Title: Mitochondrial 2-methylisocitrate lyase ICL2 (ICL2), Saccharomyces cerevisiae

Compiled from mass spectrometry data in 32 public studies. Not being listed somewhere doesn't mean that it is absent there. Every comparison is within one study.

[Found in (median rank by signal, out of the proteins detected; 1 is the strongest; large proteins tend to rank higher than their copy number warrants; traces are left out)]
meiotic cells | rank 340 of 2600 (1 study)
cultured cells | rank 1000 of 3500 (22 studies, middle half 730 to 1700)

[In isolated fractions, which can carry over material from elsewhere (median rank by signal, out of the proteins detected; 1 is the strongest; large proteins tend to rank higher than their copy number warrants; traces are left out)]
cultured cells, mitochondria | rank 170 of 2600 (5 studies, 75 to 420)

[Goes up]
stationary phase vs logarithmic phase, both in YPD medium — Saccharomyces cerevisiae cells — quantified only in YPD stationary (n=2)
5 h vs 0 h in sporulation medium — diploid SK1 budding yeast cells — 2x (n=3)
10 h vs 0 h in sporulation medium — diploid SK1 budding yeast cells — 2.5x (n=3)
4 h at 37 °C vs 25 °C, wild type — BY4741 yeast cells grown in glycerol medium — quantified only in WT 37C (n=4)
ethanol vs glucose as carbon source, wild type — Saccharomyces cerevisiae cells — quantified only in WT ethanol (n=4)
oleate vs glucose as carbon source — whole cells of Saccharomyces cerevisiae strain BY4741 — 240x (n=4)
glucose starvation in SC medium for 20 h vs exponential growth in glucose medium — haploid Saccharomyces cerevisiae cells grown in SCD medium — 5.2x (n=4)
prior heat shock vs no heat shock, 20 h glucose starvation — haploid Saccharomyces cerevisiae cells grown in SCD medium — 1.8x (n=4)
prior heat shock vs no heat shock, 1 h glucose starvation with antimycin A — haploid Saccharomyces cerevisiae cells grown in SCD medium — 2.3x (n=4)

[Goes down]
nitrogen limitation (C/N 30) vs carbon limitation — Saccharomyces cerevisiae chemostat cultures at dilution rate 0.2 per hour — 10x (n=2)
nitrogen limitation (C/N 50) vs carbon limitation — Saccharomyces cerevisiae chemostat cultures at dilution rate 0.2 per hour — 21x (n=2)
nitrogen limitation (C/N 115) vs carbon limitation — Saccharomyces cerevisiae chemostat cultures at dilution rate 0.2 per hour — 21x (n=2)
2 h recovery vs YPE growth, wild type — Saccharomyces cerevisiae cells — 2.5x (n=3)
antimycin A vs no antimycin A, 20 h glucose starvation — haploid Saccharomyces cerevisiae cells grown in SCD medium — 4.6x (n=4)